**MAP1D Methionine aminopeptidase 1D, chloroplastic/mitochondrial in Arabidopsis thaliana**

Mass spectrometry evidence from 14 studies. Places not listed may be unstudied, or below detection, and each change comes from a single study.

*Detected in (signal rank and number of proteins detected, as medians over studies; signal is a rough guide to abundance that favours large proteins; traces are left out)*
  rosette; #1200 of 2500 (3 studies, 1100 to 2600)
  seedling; #1900 of 5600 (6 studies, 720 to 2600)
  whole plant; #3800 of 8500 (2 studies, 3500 to 4100)
  leaf; #2500 of 3700 (1 study)
  shoot; #3300 of 5200 (2 studies, 3100 to 3600)

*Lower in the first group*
  pNHP2 line vs wild type [leaves of 28-day-old Arabidopsis thaliana plants]: 2× (n=3)
  nitrogen starvation vs control with nitrogen [Arabidopsis thaliana Col-0 plants]: 2.3× (n=4)